== Arabidopsis thaliana Fe2OG dioxygenase domain-containing protein (At3g19010) ==

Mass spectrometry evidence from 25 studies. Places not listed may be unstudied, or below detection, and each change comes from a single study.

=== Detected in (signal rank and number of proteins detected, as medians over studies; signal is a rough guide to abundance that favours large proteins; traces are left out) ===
- leaf epidermis  rank 550 of 3700 (1 study)
- leaf epidermis (Arabidopsis thaliana with Fusarium graminearum)  rank 640 of 3600 (1 study)
- whole plant  rank 1500 of 4600 (5 studies, 910 to 2600)
- leaf  rank 1500 of 3000 (5 studies, 760 to 1800)
- seedling  rank 2200 of 5000 (5 studies, 460 to 3000)
- seedling (Arabidopsis thaliana with Actinacidiphila bryophytorum)  rank 1600 of 2400 (1 study)
- shoot  rank 2400 of 5000 (2 studies, 1300 to 3400)
- seedling (Arabidopsis thaliana with Actinacidiphila cocklensis)  rank 1600 of 2400 (1 study)
- root  rank 3300 of 6600 (3 studies, 1400 to 4000)

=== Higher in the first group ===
- leaves of mature rosette of Arabidopsis thaliana | ciaf1-1 mutant vs wild type Col-0 | 1.4× (n=2)
- leaves of Arabidopsis thaliana | amiNAA10 knockdown vs wild type | 1.7× (n=3)
- leaves of 28-day-old Arabidopsis thaliana plants | pNHP1 line vs wild type | 4.4× (n=3)
- leaves of 28-day-old Arabidopsis thaliana plants | pNHP2 line vs wild type | 4.6× (n=3)
- roots of 11-day-old Arabidopsis thaliana seedlings | 10 mM KNO3 vs 1 mM KNO3, in Col-0 wild type | 1.6× (n=4)
- seedlings of Arabidopsis thaliana Col-0 | 150 mM NaCl for 2 days vs untreated, in Col-0 | 1.6× (n=3)
- seedlings of Arabidopsis thaliana bes1-D mutant | 150 mM NaCl for 2 days vs untreated, in bes1-D | 4.1× (n=3)
- 12-day-old Arabidopsis thaliana seedlings | snap33-1 mutant vs wild type | 2.6× (n=3)
- Arabidopsis thaliana Col-0 plants | nitrogen starvation vs control with nitrogen | 1.8× (n=4)
- Arabidopsis thaliana plants | carbon starvation vs control with carbon, in atg5 knockout | 1.8× (n=4)
- Arabidopsis thaliana plants | nitrogen starvation vs control with nitrogen, in atg5 knockout | 1.7× (n=4)
- Arabidopsis thaliana plants | nitrogen starvation vs control with nitrogen, in atg7 knockout | 1.8× (n=4); this study has 2 more such comparisons